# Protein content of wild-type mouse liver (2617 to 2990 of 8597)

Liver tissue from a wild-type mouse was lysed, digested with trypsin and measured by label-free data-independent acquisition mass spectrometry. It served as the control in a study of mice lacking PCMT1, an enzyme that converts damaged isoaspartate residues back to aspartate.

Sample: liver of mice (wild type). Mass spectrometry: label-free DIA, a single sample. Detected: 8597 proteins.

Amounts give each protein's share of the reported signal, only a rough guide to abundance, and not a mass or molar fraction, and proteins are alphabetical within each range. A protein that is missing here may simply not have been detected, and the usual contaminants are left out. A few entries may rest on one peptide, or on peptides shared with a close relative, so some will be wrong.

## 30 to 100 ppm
Abca8b [Q8K440]; Acot2 [Q9QYR9]; Actr1b [Q8R5C5]; Adcy4 [Q91WF3]; Add1 [Q9QYC0]; Adh4 [Q9QYY9]; Adpgk [Q8VDL4]; Adss2 [P46664]; Afg3l1 [Q920A7].
Agk [Q9ESW4]; Ago2 [Q8CJG0]; Ago3 [Q8CJF9]; Ahsp [Q9CY02]; Aimp2 [Q8R010]; Akr1b8 [P45377]; Alg13 [Q9D8C3]; Ampd2 [Q9DBT5]; Ankzf1 [Q80UU1].
Ap3s1 [Q9DCR2]; Apom [Q9Z1R3]; Arfgap1 [Q9EPJ9]; Arhgap17 [Q3UIA2]; Arl3 [Q9WUL7]; Atp6v1d [P57746]; Atr [Q9JKK8]; Atxn10 [P28658]; Babam2 [Q8K3W0].
Bcl2l1 [Q64373]; Bgn [P28653]; Bles03 [Q8VD62]; Bnip1 [Q6QD59]; Bnip3 [O55003]; Brcc3 [P46737]; Bri3bp [Q8BXV2]; Bud31 [Q6PGH1]; C2cd2 [E9Q3C1].
C5 [P06684]; Cab39l [Q9DB16]; Camk2d [Q6PHZ2]; Capg [P24452]; Ccar1 [Q8CH18]; Cd302 [Q9DCG2]; Cd38 [P56528]; Cd68 [P31996]; Cd9 [P40240].
Cenpb [P27790]; Chd5 [A2A8L1]; Cherp [Q8CGZ0]; Chp1 [P61022]; Cmpk2 [Q3U5Q7]; Cnn2 [Q08093]; Col18a1 [P39061]; Commd10 [Q8JZY2]; Commd9 [Q8K2Q0].
Cox16 [Q9CR63]; Cox20 [Q9D7J4]; Cpd [O89001]; Crat [P47934]; Cstf1 [Q99LC2]; Cstf2 [Q8BIQ5]; Cyfip2 [Q5SQX6]; Cyp3a41a [Q9JMA7]; Cyrib [Q921M7].
Dcn [P28654]; Dctn1 [O08788]; Dctn5 [Q9QZB9]; Ddrgk1 [Q80WW9]; Ddx46 [Q569Z5]; Degs1 [O09005]; Dlg1 [Q811D0]; Dnajb12 [Q9QYI4]; Dnajb3 [O35723].
Dnajb6 [O54946]; Dnajc10 [Q9DC23]; Dnajc7 [Q9QYI3]; Dpp8 [Q80YA7]; Drg1 [P32233]; Dtx3l [Q3UIR3]; Dusp23 [Q6NT99]; Ecsit [Q9QZH6]; Eif2d [Q61211].
Eif4ebp2 [P70445]; Emc2 [Q9CRD2]; Emc4 [Q9CZX9]; Emc9 [Q9DB76]; Eml2 [Q7TNG5]; Enpp1 [P06802]; Enpp4 [Q8BTJ4]; Ensa [P60840]; Erbb2 [P70424].
Erlec1 [Q8VEH8]; Etnk2 [A7MCT6]; Exosc4 [Q921I9]; Fgl1 [Q71KU9]; Fhod1 [Q6P9Q4]; Fip1l1 [Q9D824]; Fxr1 [Q61584]; Fzd2 [Q9JIP6]; G6pdx [Q00612].
Gale [Q8R059]; Gda [Q9R111]; Gdap2 [Q9DBL2]; Gfm2 [Q8R2Q4]; Ggact [Q923B0]; Gjb2 [Q00977]; Glb1 [P23780]; Gnb1 [P62874]; Golga2 [Q921M4].
Golt1a [Q9DCQ3]; Grsf1 [Q8C5Q4]; Gtf2i [Q9ESZ8]; Gusb [P12265]; Hcls1 [P49710]; Hdac6 [Q9Z2V5]; Hmbs [P22907]; Hnrnpul1 [Q8VDM6]; Hpcal1 [P62748].
Igfbp2 [P47877]; Ik [Q9Z1M8]; Insr [P15208]; Isca2 [Q9DCB8]; Isg15 [Q64339]; Itpr3 [P70227]; Krt7 [Q9DCV7]; Kti12 [Q9D1R2]; Larp4b [Q6A0A2].
Lclat1 [Q3UN02]; Lgalsl [Q8VED9]; Lin7a [Q8JZS0]; Lrp1b [Q9JI18]; Lsm5 [P62322]; Macroh2a2 [Q8CCK0]; Magoh [P61327]; Mapk1ip1l [Q8BH93]; Mcm3 [P25206].
Mcm6 [P97311]; Med1 [Q925J9]; Med12l [Q8BQM9]; Mettl21A [Q9CQL0]; Mgst3 [Q9CPU4]; Mmp8 [O70138]; Mpi [Q924M7]; Mpp2 [Q9WV34]; Mrpl24 [Q9CQ06].
Mrpl33 [Q9CQP0]; Mrpl35 [Q9CQL6]; Mrpl38 [Q8K2M0]; Mrps17 [Q9CQE3]; Mrps28 [Q9CY16]; Mrps30 [Q9D0G0]; Mrps35 [Q8BJZ4]; mt-Nd2 [P03893]; Mta2 [Q9R190].
Mtor [Q9JLN9]; Muc2 [Q80Z19]; Myadm [O35682]; Ndrg1 [Q62433]; Ndufa6 [Q9CQZ5]; Ndufaf2 [Q59J78]; Nfatc4 [Q8K120]; Nfkb1 [P25799]; Nif3l1 [Q9EQ80].
Ninj1 [O70131]; Nkrf [Q8BY02]; Nme3 [Q9WV85]; Nolc1 [E9Q5C9]; Notch1 [Q01705]; Nub1 [P54729]; Nudt9 [Q8BVU5]; Ogfod3 [Q9D136]; Ogt [Q8CGY8].
Os9 [Q8K2C7]; Osbpl1a [Q91XL9]; Osbpl9 [A2A8Z1]; Oxnad1 [Q8VE38]; Papss1 [Q60967]; Parp12 [Q8BZ20]; Pex1 [Q5BL07]; Pex12 [Q8VC48]; Pex5 [O09012].
Pfdn1 [Q9CWM4]; Pgp [Q8CHP8]; Pik3r4 [Q8VD65]; Pip4p2 [Q9CZX7]; Pisd [Q8BSF4]; Plbd1 [Q8VCI0]; Pls1 [Q3V0K9]; Plvap [Q91VC4]; Plxnb2 [B2RXS4].
Pmvk [Q9D1G2]; Pnkp [Q9JLV6]; Pogz [Q8BZH4]; Polg2 [Q9QZM2]; Polr1d [P97304]; Ppic [P30412]; Ppp1r2 [Q9DCL8]; Ppp2r2a [Q6P1F6]; Prkag1 [O54950].
Prkra [Q9WTX2]; Prmt5 [Q8CIG8]; Psmf1 [Q8BHL8]; Ptgr1 [Q91YR9]; Pttg1ip [Q8R143]; Rab32 [Q9CZE3]; Rab3d [P35276]; Rap2c [Q8BU31]; Rbx1 [P62878].
Rcbtb1 [Q6NXM2]; Rdh5 [O55240]; Rela [Q04207]; Relch [Q148V7]; Retsat [Q64FW2]; Rhot1 [Q8BG51]; Rnase4 [Q9JJH1]; Rnmt [Q9D0L8]; Rpa1 [Q8VEE4].
Rpe [Q8VEE0]; Rwdd1 [Q9CQK7]; Rxra [P28700]; Sdhaf2 [Q8C6I2]; Septin11 [Q8C1B7]; Serpina6 [Q06770]; Setd5 [Q5XJV7]; Sf3b5 [Q923D4]; Sfxn5 [Q925N0].
Sgip1 [Q8VD37]; Sh3glb1 [Q9JK48]; Shtn1 [Q8K2Q9]; Sidt2 [Q8CIF6]; Sirt2 [Q8VDQ8]; Slc22a7 [Q91WU2]; Slc25a23 [Q6GQS1]; Slc38a5 [Q3U1J0]; Slc3a2 [P10852].
Snx16 [Q8C080]; Sorbs2 [Q3UTJ2]; Srsf9 [Q9D0B0]; Stam [P70297]; Stau1 [Q9Z108]; Stk24 [Q99KH8]; Sugct [Q7TNE1]; Tacc2 [Q9JJG0]; Tap2 [P36371].
Tcea1 [P10711]; Tdrd6 [P61407]; Tlcd4 [Q8CGF5]; Tm7sf2 [Q71KT5]; Tmed2 [Q9R0Q3]; Tmem160 [Q9D938]; Tmod3 [Q9JHJ0]; Tmx3 [Q8BXZ1]; Tomm34 [Q9CYG7].
Tpd52 [Q62393]; Tpd52l1 [O54818]; Tpm2 [P58774]; Tra2b [P62996]; Trex1 [Q91XB0]; Trim12a [Q99PQ1]; Trim14 [Q8BVW3]; Tsg101 [Q61187]; Tsr2 [Q8C8T8].
Tstd3 [Q9D0B5]; Ttc1 [Q91Z38]; Ube2l6 [Q9QZU9]; Ube3a [O08759]; Usp15 [Q8R5H1]; Vamp7 [P70280]; Vps28 [Q9D1C8]; Vps36 [Q91XD6]; Washc1 [Q8VDD8].
Washc4 [Q3UMB9]; Wasl [Q91YD9]; Wbp11 [Q923D5]; Xpo5 [Q924C1]; Xrcc5 [P27641]; Zbtb8os [Q505B7]; Zc3h15 [Q3TIV5]; Zdhhc17 [Q80TN5]; Zfyve1 [Q810J8].
Zhx2 [Q8C0C0].

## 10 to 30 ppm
Abcc6 [Q9R1S7]; Actg2 [P63268]; Ado [Q6PDY2]; Ankrd40 [Q5SUE8]; Aph1a [Q8BVF7]; Arpc1a [Q9R0Q6]; Atg4b [Q8BGE6]; Babam1 [Q3UI43]; Bst2 [Q8R2Q8]; Ccdc51 [Q3URS9]; Chmp5 [Q9D7S9]; Coa5 [Q99M07]; Cog3 [Q8CI04]; Cox15 [Q8BJ03]; Cpsf7 [Q8BTV2]; Ctdsp1 [P58466]; Cyp20a1 [Q8BKE6]; Cyp7a1 [Q64505]; Dgat1 [Q9Z2A7]; Dguok [Q9QX60]; Dpysl3 [Q62188].
Efl1 [Q8C0D5]; Ehd4 [Q9EQP2]; Eml4 [Q3UMY5]; Engase [Q8BX80]; Etnppl [Q8BWU8]; Fbxl22 [Q8C7B6]; Gns [Q8BFR4]; Gtf2f2 [Q8R0A0]; Hsbp1 [Q9CQZ1]; Ilvbl [Q8BU33]; Lamc1 [P02468]; Larp4 [Q8BWW4]; Ldlr [P35951]; Lgals3 [P16110]; Macroh2a1 [Q9QZQ8]; Mapk10 [Q61831]; Mbl1 [P39039]; Mcu [Q3UMR5]; Mms19 [Q9D071]; Mrpl10 [Q3TBW2]; Mrpl43 [Q99N89].
Mtif2 [Q91YJ5]; Nadsyn1 [Q711T7]; Ncald [Q91X97]; Nckap1 [P28660]; Nhlrc2 [Q8BZW8]; Nisch [Q80TM9]; Npc2 [Q9Z0J0]; Nup210 [Q9QY81]; Ogfr [Q99PG2]; Osbpl8 [B9EJ86]; Phgdh [Q61753]; Pigt [Q8BXQ2]; Pnpla8 [Q8K1N1]; Ppp1r12a [Q9DBR7]; Prkar2b [P31324]; Prmt1 [Q9JIF0]; Prpf31 [Q8CCF0]; Prpf4 [Q9DAW6]; Prr3 [Q811B5]; Psmb10 [O35955]; Psmg2 [Q9EST4].
Rab24 [P35290]; Rab31 [Q921E2]; Rbms3 [Q8BWL5]; Rusf1 [Q91W34]; Sbf1 [Q6ZPE2]; Sc5d [O88822]; Scrib [Q80U72]; Serpind1 [P49182]; Sh3bgrl3 [Q91VW3]; Slc25a16 [Q8C0K5]; Slmap [Q3URD3]; Smap [Q9R0P4]; Smpdl3a [P70158]; Sorbs1 [Q62417]; Spta1 [P08032]; Srm [Q64674]; Stat2 [Q9WVL2]; Strn3 [Q9ERG2]; Stx4 [P70452]; Stxbp6 [Q8R3T5]; Surf1 [P09925].
Syngr2 [O55101]; Taf9 [Q8VI33]; Tex10 [Q3URQ0]; Thoc2 [B1AZI6]; Tnpo3 [Q6P2B1]; Tubg1 [P83887]; Ube4a [E9Q735]; Vamp3 [P63024]; Yif1a [Q91XB7]; Zpr1 [Q62384].